Aspartate aminotransferase (VIT_04s0008g06040) in Vitis vinifera

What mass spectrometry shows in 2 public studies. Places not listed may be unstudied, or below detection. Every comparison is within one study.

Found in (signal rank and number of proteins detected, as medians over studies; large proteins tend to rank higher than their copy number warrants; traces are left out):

• leaf (Vitis vinifera with Grapevine red blotch virus); no. 100 of 3000 (1 study)
• leaf; no. 100 of 2900 (1 study)
• young leaf; no. 150 of 2400 (1 study)
• young leaf (Vitis vinifera with Grapevine red blotch virus); no. 160 of 2400 (1 study)
• leaf petiole (Vitis vinifera with Grapevine red blotch virus); no. 420 of 4000 (1 study)
• leaf petiole; no. 510 of 3900 (1 study)
• berry mesocarp; no. 380 of 1400 (1 study)